Title: Affinity-purified GIGANTEA complexes from Arabidopsis rosettes at night (ZT15)

Tandem affinity purification of GIGANTEA (GI) was carried out on rosettes of short-day grown Arabidopsis (8 h light) collected 15 h after dawn, during the dark period. The tagged GI-3xFLAG-6His protein was expressed constitutively in a gi-2 mutant background, which it rescues. GI is a clock and flowering regulator that binds blue-light-sensing F-box proteins and modulates their activity. Untagged wild-type rosettes processed identically provide the nonspecific background.

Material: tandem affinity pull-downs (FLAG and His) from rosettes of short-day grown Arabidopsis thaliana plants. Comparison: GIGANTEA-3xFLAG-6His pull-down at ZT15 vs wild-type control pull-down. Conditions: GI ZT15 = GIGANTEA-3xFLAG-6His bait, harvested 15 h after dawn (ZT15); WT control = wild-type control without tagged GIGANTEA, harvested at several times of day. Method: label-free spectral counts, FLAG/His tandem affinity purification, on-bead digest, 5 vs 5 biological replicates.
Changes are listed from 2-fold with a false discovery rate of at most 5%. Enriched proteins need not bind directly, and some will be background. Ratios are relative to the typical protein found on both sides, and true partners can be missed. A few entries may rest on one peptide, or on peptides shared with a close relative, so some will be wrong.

Of 659 proteins tested, 5 were enriched.

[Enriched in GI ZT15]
gene,name,fold,q
GI,Protein GIGANTEA,37x,0.002
ADO1,Adagio protein 1,29x,0.0002

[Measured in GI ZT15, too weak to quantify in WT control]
gene_name,description,replicates_detected
ADO2,Adagio protein 2,5/5
UBP12,Ubiquitin C-terminal hydrolase 12,5/5
RPS27AA,Ubiquitin-ribosomal protein eS31z fusion protein,5/5

The F-box proteins ZEITLUPE (ADO1) and LKP2 (ADO2) are the clearest partners, followed by the deubiquitinase UBP12 and ubiquitin. The constitutive promoter keeps the bait present in darkness, when native GI protein is normally low.